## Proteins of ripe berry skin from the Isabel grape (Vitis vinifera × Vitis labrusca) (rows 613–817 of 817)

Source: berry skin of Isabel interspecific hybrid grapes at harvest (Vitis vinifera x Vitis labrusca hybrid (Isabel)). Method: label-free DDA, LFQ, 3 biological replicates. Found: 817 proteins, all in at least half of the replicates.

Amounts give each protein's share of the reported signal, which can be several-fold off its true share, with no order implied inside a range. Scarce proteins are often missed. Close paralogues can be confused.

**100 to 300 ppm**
atp4 (ATPase subunit 4) [B6VJV3]; rbcL (Ribulose bisphosphate carboxylase large chain) [P56648]; VITISV_003070 (Uridine 5'-monophosphate synthase) [A5CAJ7]; VITISV_005691 (Prohibitin) [A5AHP2]; VITISV_026634 (Reactive Intermediate Deaminase A, chloroplastic) [A5ATS8]; VITISV_030014 (3-oxoacyl-[acyl-carrier-protein] synthase) [A5BGW2]; VITISV_030019 (Urease accessory protein G) [A5BGW5]; VITISV_033223 (Stress-related protein) [A5B0Z6]; VITISV_033255 (Cysteine synthase) [A5AFH5]; VITISV_037862 (leucine--tRNA ligase) [A5AFM3]; VITISV_038357 (Glycine cleavage system H protein) [A5BA00]; VITISV_039575 (galactinol--sucrose galactosyltransferase) [A5B9G1]; VIT_00s0283g00030 (Calnexin-like 1) [F6HWL2]; VIT_01s0010g03790 (Nuclear transport factor 2 domain-containing protein) [A5BM29]; VIT_01s0011g00210 (Cytochrome b5 heme-binding domain-containing protein) [D7T9Y7]; VIT_01s0011g00690 (UDP-glucose 6-dehydrogenase) [F6HF82]; VIT_02s0012g01210 (Acetylornithine deacetylase) [F6HT97]; VIT_02s0025g04050 (UBX domain-containing protein) [F6HUF2]; VIT_02s0025g04210 (UDP-glucose 4-epimerase) [D7TW56]; VIT_02s0025g04840 (Nudix hydrolase domain-containing protein) [D7TWB2]; VIT_02s0033g01120 (Methyltransferase) [F6I089]; VIT_02s0087g00770 (ABC transporter E family member 2) [D7TFC0]; VIT_03s0017g01350 (40S ribosomal protein S6) [D7TUA2]; VIT_03s0038g00280 (Cysteine protease RD19A) [F6I1A2]; VIT_03s0038g00290 (V-type proton ATPase subunit a) [D7U5K0]; VIT_03s0038g00750 (Ubiquitin fusion degradation protein 1-like) [D7U5G4].
VIT_03s0038g00800 (NADP-dependent oxidoreductase domain-containing protein) [D7U5G1]; VIT_03s0038g01820 (Translocon-associated protein subunit alpha) [A5BQP3]; VIT_03s0038g03570 (L-ascorbate oxidase-like) [D7U4U5]; VIT_03s0038g04420 (J domain-containing protein) [D7U4L8]; VIT_03s0063g00050 (Glycosyltransferase) [A5BR79]; VIT_04s0008g02850 (Proteasome subunit beta) [D7SU52]; VIT_05s0020g04110 (Early light-induced protein 1, chloroplastic) [F6HDT9]; VIT_05s0049g01770 (Eukaryotic translation initiation factor isoform 4E) [F6H8U4]; VIT_05s0077g00410 (Stress-response A/B barrel domain-containing protein) [D7SYF3]; VIT_05s0094g00750 (Stearoyl-[acyl-carrier-protein] 9-desaturase, chloroplastic) [D7T2G3]; VIT_05s0094g01490 (6,7-dimethyl-8-ribityllumazine synthase) [D7T2N4]; VIT_06s0004g00980 (Dirigent protein) [F6GUJ0]; VIT_06s0004g03020 (Beta-galactosidase) [D7SKW9]; VIT_06s0004g07150 (40S ribosomal protein S4) [F6GUL7]; VIT_07s0005g00070 (Uncharacterized protein) [F6HZ29]; VIT_07s0005g00290 (UspA domain-containing protein) [F6HZ39]; VIT_07s0005g04920 (Photosystem I reaction center subunit IV B, chloroplastic) [F6HZU4]; VIT_08s0007g01660 (Protein SSUH2-like) [F6HKX8]; VIT_08s0040g03150 (L-ascorbate peroxidase) [D7TQA5]; VIT_08s0058g00390 (40S ribosomal protein S4) [F6GXU1]; VIT_08s0058g01350 (Protein fatty acid export 3, chloroplastic) [F6GXW5]; VIT_09s0002g01460 (30S ribosomal protein S3, chloroplastic) [D7TZU1]; VIT_09s0002g01630 (Band 7 domain-containing protein) [D7TZV6]; VIT_09s0002g02500 (Ubiquitin carboxyl-terminal hydrolase) [D7U032]; VIT_09s0002g08480 (Probable quinone oxidoreductase) [D7TZC8]; VIT_10s0003g03130 (60S ribosomal protein L18a) [A5AZG2].
VIT_10s0042g00950 (Succinate--CoA ligase) [D7TEX3]; VIT_10s0071g01060 (Pyruvate kinase) [F6HVY1]; VIT_10s0116g01740 (F-ATPase gamma subunit) [F6H7M1]; VIT_10s0405g00030 (Inositol-1-monophosphatase) [E0CNP0]; VIT_11s0016g00560 (Peroxiredoxin Q) [D7TCA6]; VIT_11s0052g00660 (Glucose-6-phosphate 1-epimerase) [D7SQC7]; VIT_12s0028g01600 (AAA+ ATPase domain-containing protein) [F6H539]; VIT_12s0028g02020 (Multiprotein bridging factor 1) [A5BHJ0]; VIT_12s0055g01100 (3-hydroxyacyl-[acyl-carrier-protein] dehydratase) [D7STF0]; VIT_13s0019g04410 (Dolichyl-diphosphooligosaccharide--protein glycosyltransferase subunit 1) [D7TM83]; VIT_14s0030g01620 (40S ribosomal protein S24) [A5BH65]; VIT_14s0066g00450 (Altered inheritance of mitochondria protein 32) [F6HUU6]; VIT_14s0068g01370 (Translocon-associated protein subunit beta) [F6H446]; VIT_14s0068g01760 (Uncharacterized protein) [D7SVM9]; VIT_14s0108g00080 (V-type proton ATPase subunit) [A5ACR7]; VIT_14s0108g01140 (GOLD domain-containing protein) [F6H5V7]; VIT_14s0128g00480 (Eukaryotic translation initiation factor 3 subunit J) [D7U206]; VIT_17s0000g01690 (argininosuccinate synthase) [F6GST3]; VIT_17s0000g03870 (Phosphatase PP2A regulatory subunit A/Splicing factor 3B subunit 1-like HEAT repeat domain-containing protein) [D7SIX7]; VIT_17s0000g04660 (Agmatine deiminase) [D7SIR1]; VIT_17s0000g06270 (malate dehydrogenase) [F6GT74]; VIT_17s0000g08140 (non-specific serine/threonine protein kinase) [F6GSR8]; VIT_17s0053g00140 (dolichyl-diphosphooligosaccharide--protein glycotransferase) [F6HVR5]; VIT_18s0001g03580 (Ubiquitin-fold modifier 1) [E0CRB0]; VIT_18s0001g06370 (Thylakoid lumenal 29 kDa protein, chloroplastic) [E0CRP4]; VIT_18s0122g00890 (Dolichyl-diphosphooligosaccharide--protein glycosyltransferase subunit 1) [D7UDD5].
VIT_19s0014g04930 ((-)-germacrene D synthase) [Q6Q3H3].

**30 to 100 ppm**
ANAT (Anthocyanin acyltransferase) [D7TU67]; CHS3 (Chalcone synthase) [Q8W3P6]; DFR (Dihydroflavonol 4-reductase) [P51110]; G4XGW7 (Isopentenyl diphosphate isomerase II(IPI2)); METK4 (S-adenosylmethionine synthase 4) [A7PRJ6]; PPO2 (Polyphenol_oxidase) [A0A024FS61]; PsbP2 (Putative oxygen evolving enhancer protein) [D7TLZ4]; RPL10 (Large ribosomal subunit protein uL16) [Q9SPB3]; VITISV_003948 (NAD-dependent epimerase/dehydratase domain-containing protein) [A5AL13]; VITISV_008818 (protein-disulfide reductase) [A5BVL7]; VITISV_017917 (NADH:flavin oxidoreductase/NADH oxidase N-terminal domain-containing protein) [A5B154]; VITISV_021989 (Malate dehydrogenase [NADP], chloroplastic) [A5BPU3]; VITISV_023449 (EF-hand domain-containing protein) [A5BZI9]; VITISV_026975 (Pyruvate kinase) [A5BDS1]; VITISV_030042 (60S acidic ribosomal protein P0) [A5B5R1]; VITISV_030234 (Purple acid phosphatase) [A5APZ0]; VITISV_031573 (galactinol--sucrose galactosyltransferase) [A5C8X4]; VITISV_035368 (Ras-related protein RIC2) [A5BUD1]; VITISV_036396 (NADH dehydrogenase [ubiquinone] flavoprotein 2, mitochondrial) [A5ASP2]; VITISV_037683 (Xyloglucan endotransglucosylase/hydrolase) [A5AQ11]; VITISV_039858 (60S ribosomal protein L3) [A5BU35]; VITISV_040294 (NADP-dependent oxidoreductase domain-containing protein) [A5AGJ5]; VITISV_042594 (ATP synthase subunit b', chloroplastic) [A5BZT2]; VITISV_043977 (Cytochrome b561 and DOMON domain-containing protein) [A5C9K8].
VIT_00s0225g00020 (Large ribosomal subunit protein uL15/eL18 domain-containing protein) [A5BKX2]; VIT_00s0238g00110 (Thioredoxin domain-containing protein) [F6I7C5]; VIT_00s0267g00030 (Membrane protein of ER body-like protein) [F6HRK5]; VIT_00s0373g00040 (malate dehydrogenase) [F6HJJ4]; VIT_00s0612g00020 (Mitochondrial pyruvate carrier) [E0CNP5]; VIT_00s0880g00020 (Eukaryotic translation initiation factor 3 subunit D) [F6HJU0]; VIT_00s2349g00010 (Mitochondrial uncoupling protein 5) [A5C3N2]; VIT_01s0011g04520 (BRO1 domain-containing protein) [F6HFK7]; VIT_01s0011g04990 (Protein groES) [A5BL10]; VIT_01s0011g05190 (Bet v I/Major latex protein domain-containing protein) [F6HFG9]; VIT_01s0011g06460 (NADP-dependent oxidoreductase domain-containing protein) [F6HF98]; VIT_01s0127g00260 (ATP citrate synthase) [D7TDJ3]; VIT_01s0146g00070 (Ketoreductase domain-containing protein) [D7U5Y1]; VIT_02s0012g02050 (Plastid lipid-associated protein/fibrillin conserved domain-containing protein) [F6HT52]; VIT_02s0025g00100 (Beta-adaptin-like protein) [D7TV41]; VIT_02s0154g00100 (transaldolase) [D7TN13]; VIT_03s0017g01690 (Uncharacterized protein) [F6HTM3]; VIT_03s0038g02510 (glycerate dehydrogenase) [D7U543]; VIT_03s0063g00820 (Alpha/beta hydrolase fold-3 domain-containing protein) [F6HQD7]; VIT_03s0063g02420 (Ras-related protein Rab7) [A5BFL3]; VIT_03s0180g00130 (D-3-phosphoglycerate dehydrogenase) [F6I5Y5]; VIT_04s0008g00630 (Vacuolar protein sorting-associated protein 32-like 2) [A5BR24]; VIT_04s0008g01410 (RanBD1 domain-containing protein) [D7STS9]; VIT_04s0008g03620 (ER membrane protein complex subunit 1) [D7SUC3].
VIT_04s0023g00600 (Isopentenyl diphosphate isomerase II(IPI2)) [F6GX19]; VIT_04s0023g03170 (GDP-mannose 4,6-dehydratase) [F6GWP0]; VIT_04s0023g03520 (Cold shock domain-containing protein 3) [F6GWM3]; VIT_04s0044g00020 (Catalase) [F6I0K4]; VIT_05s0020g03080 (Long-chain-fatty-acid--CoA ligase) [D7T6V1]; VIT_05s0029g01090 (Probable glucan 1,3-alpha-glucosidase) [F6GWJ7]; VIT_05s0029g01370 (UBA domain-containing protein) [D7SNI5]; VIT_05s0062g00130 (Protein transport protein SEC23) [F6I4C2]; VIT_05s0094g00870 (Large ribosomal subunit protein uL18 C-terminal eukaryotes domain-containing protein) [F6HAX5]; VIT_05s0124g00020 (Isocitrate lyase) [F6I3Q7]; VIT_06s0004g00360 (Large ribosomal subunit protein uL4 C-terminal domain-containing protein) [F6GUN5]; VIT_06s0004g05730 (Uncharacterized protein) [D7SK62]; VIT_06s0004g06020 (Alpha-1,4 glucan phosphorylase) [D7SK33]; VIT_06s0004g06390 (Glycosyltransferase) [F6GUS8]; VIT_06s0009g00810 (beta-glucosidase) [F6HAB0]; VIT_06s0009g01670 (FHA domain-containing protein) [F6H9Z6]; VIT_06s0009g03740 (alanine--glyoxylate transaminase) [F6HA09]; VIT_06s0061g00410 (ABC transporter domain-containing protein) [F6GWA0]; VIT_06s0080g01230 (DnaJ protein-like) [A5ALT5]; VIT_07s0005g00490 (UDP-glucuronate decarboxylase) [F6HZ52]; VIT_07s0005g00700 (soluble epoxide hydrolase) [F6HZ61]; VIT_07s0005g02010 (Nitrogen regulatory protein P-II-like) [D7U2N2]; VIT_08s0007g01030 (NADP-dependent oxidoreductase domain-containing protein) [F6HL42]; VIT_08s0007g01670 (60S ribosomal protein L35a-1) [A5C3V1].
VIT_08s0007g01700 (Mitochondrial uncoupling protein 1) [D7THC4]; VIT_08s0040g03200 (Large ribosomal subunit protein uL4 C-terminal domain-containing protein) [F6HQV3]; VIT_08s0058g00870 (Protein LURP-one-related 15) [F6GXZ2]; VIT_08s0105g00300 (Phosphoinositide phospholipase C) [D7SY09]; VIT_09s0002g02140 (Transmembrane 9 superfamily member) [A5BV91]; VIT_09s0002g02600 (ESCRT-related protein CHMP1A) [A5BP92]; VIT_09s0002g02630 (Peptidase M20 dimerisation domain-containing protein) [D7U044]; VIT_11s0016g01870 (Acetyltransferase component of pyruvate dehydrogenase complex) [D7TCM2]; VIT_11s0016g05580 (MBD domain-containing protein) [F6HHA3]; VIT_11s0037g00070 (NADP-dependent glyceraldehyde-3-phosphate dehydrogenase) [D7U1A1]; VIT_11s0118g00230 (Synaptotagmin-5) [D7T4W1]; VIT_12s0035g02110 (Glutathione transferase) [F6HJY4]; VIT_13s0019g00250 (Large ribosomal subunit protein uL23 N-terminal domain-containing protein) [F6HN96]; VIT_13s0019g03350 (Sedoheptulose-1,7-bisphosphatase, chloroplastic) [D7TMH3]; VIT_13s0047g01160 (60S ribosomal protein L13) [D7TF52]; VIT_13s0067g01290 (Clathrin heavy chain) [A5ACP0]; VIT_13s0067g01710 (S1 motif domain-containing protein) [F6HC61]; VIT_13s0106g00620 (Scaffold protein Nfu/NifU N-terminal domain-containing protein) [F6HVQ1]; VIT_13s0147g00220 (ACT domain-containing protein ACR) [F6GYX7]; VIT_14s0030g01720 (ChrR-like cupin domain-containing protein) [F6HTT7]; VIT_14s0030g02170 (EF-hand domain-containing protein) [A5ALV6]; VIT_14s0060g01930 (Large ribosomal subunit protein uL15/eL18 domain-containing protein) [A5BIA1]; VIT_14s0066g00220 (Elongation factor Tu) [F6HUT0]; VIT_14s0068g00220 (Eukaryotic translation initiation factor 3 subunit M) [D7SVA4].
VIT_14s0068g02030 (Mitochondrial import receptor subunit TOM20) [D7SVQ2]; VIT_14s0108g01370 (Saccharopine dehydrogenase NADP binding domain-containing protein) [F6H5L9]; VIT_14s0108g01560 (Alpha-1,4 glucan phosphorylase) [D7SXJ4]; VIT_14s0128g00100 (FAM86 N-terminal domain-containing protein) [F6HYX7]; VIT_14s0171g00400 (Amino acid transporter transmembrane domain-containing protein) [D7UBG5]; VIT_14s0171g00430 (Prohibitin) [F6I5L8]; VIT_15s0045g00380 (Non-specific phospholipase C3) [F6I1D6]; VIT_15s0046g02170 (3-methyl-2-oxobutanoate hydroxymethyltransferase) [F6I650]; VIT_15s0048g00960 (Transducin beta-like protein 2) [F6I369]; VIT_15s0048g01890 (Peroxisomal membrane protein 11C) [D7U7J5]; VIT_17s0000g04750 (UDP-glycosyltransferase 89B1) [F6GTF4]; VIT_17s0000g05540 (Plasma membrane ATPase) [D7SIH5]; VIT_18s0001g00470 (L-ascorbate oxidase-like) [E0CQT6]; VIT_18s0001g07280 (Glucose-6-phosphate isomerase) [F6H116]; VIT_18s0001g11140 (Peptidase S9 prolyl oligopeptidase catalytic domain-containing protein) [F6H1E0]; VIT_18s0001g13430 (Coatomer subunit alpha) [F6GZQ1]; VIT_18s0001g13790 (Cytochrome P450 83B1) [F6H064]; VIT_18s0075g00210 (Thioredoxin domain-containing protein) [D7SRI7]; VIT_18s0164g00030 (ATP synthase delta chain, chloroplastic) [F6HVW3]; VIT_19s0014g01890 (Enoyl reductase (ER) domain-containing protein) [F6H1Z5]; VIT_19s0085g00860 (Succinate-semialdehyde dehydrogenase, mitochondrial) [F6H9T7]; VvF3h3 (Flavonoid 3-hydroxylase) [Q3C212].

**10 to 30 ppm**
PURA (Adenylosuccinate synthetase, chloroplastic) [A5B050]; VIT_00s0264g00100 (Phospholipase D) [F6HAH8]; VIT_00s1364g00010 (Isochorismatase-like domain-containing protein) [F6I2H0]; VIT_07s0005g02620 (proline--tRNA ligase) [D7U2U2]; VIT_11s0016g03690 (Uncharacterized protein) [D7TBL4]; VIT_14s0006g00630 (GST N-terminal domain-containing protein) [F6HSH9]; VIT_14s0081g00440 (K Homology domain-containing protein) [D7TXC7]; VIT_18s0001g07230 (Protein CutA, chloroplastic) [F6H112].